# GAD1, Glutamate decarboxylase 1, Homo sapiens

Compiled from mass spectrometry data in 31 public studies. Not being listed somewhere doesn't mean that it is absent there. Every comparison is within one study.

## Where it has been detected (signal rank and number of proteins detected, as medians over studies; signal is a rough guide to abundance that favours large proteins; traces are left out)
substantia nigra	no. 690 of 4800 (3 studies, 650 to 1200)
dentate gyrus	no. 1300 of 4900 (1 study)
prefrontal cortex	no. 1800 of 8500 (1 study)
Purkinje cells	no. 1100 of 3400 (1 study)
perirhinal cortex	no. 1500 of 4900 (1 study)
sensorimotor cortex	no. 1200 of 3200 (1 study)
iPSC-derived cortical neurons	no. 1500 of 4600 (1 study)
brainstem	no. 1400 of 4000 (1 study)
entorhinal cortex	no. 1600 of 4800 (1 study)
temporal cortex	no. 1600 of 4800 (2 studies, 1500 to 1700)
middle temporal gyrus	no. 1400 of 3200 (1 study)
occipital cortex	no. 1500 of 3800 (1 study)
cerebral cortex	no. 2000 of 5500 (4 studies, 1800 to 3100)
olfactory bulb	no. 1500 of 3000 (2 studies, 1100 to 1900)
white matter	no. 2300 of 6900 (1 study)
brain	no. 1900 of 4700 (3 studies, 1800 to 4100)
parietal cortex	no. 1800 of 3700 (1 study)
cerebellum	no. 1900 of 3700 (5 studies, 990 to 2200)
CA1 region of hippocampus	no. 2300 of 5300 (1 study)
frontal cortex	no. 2400 of 5300 (2 studies, 2200 to 2600)
hippocampus	no. 2400 of 4700 (2 studies, 2300 to 2500)
premotor cortex	no. 2500 of 3700 (1 study)
low-grade serous ovarian carcinoma cell lines	no. 3100 of 5500 (1 study)
iPSC-derived neuronal cells	no. 4800 of 7600 (1 study)

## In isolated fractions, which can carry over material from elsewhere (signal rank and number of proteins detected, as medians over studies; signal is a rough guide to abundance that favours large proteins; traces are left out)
angular gyrus, sarkosyl-insoluble fraction	no. 690 of 7500 (1 study)
cerebral cortex, synaptoneurosomes	no. 1500 of 5400 (1 study)

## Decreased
Alzheimer's disease (Braak 4-6) vs non-demented controls (Braak 0-3) [frontal cortex tissue homogenates from human donors]: 1.6× (n=30)
cerebral amyloid angiopathy vs non-demented controls (Braak 0-3) [frontal cortex tissue homogenates from human donors]: 1.6× (n=5)

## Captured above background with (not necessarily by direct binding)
TYK2-TurboID vs TurboID-GFP-NES, no IFN-α2 [streptavidin pull-downs of biotinylated proteins from human MRC-5/hTERT lung fibroblasts expressing TurboID fusions]: quantified only in TYK2 0 min (n=3)

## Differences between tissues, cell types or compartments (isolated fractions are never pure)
isolated cerebral vessels vs bulk cortical tissue [cortical brain tissue of healthy adult humans]: 3.5× lower (n=4)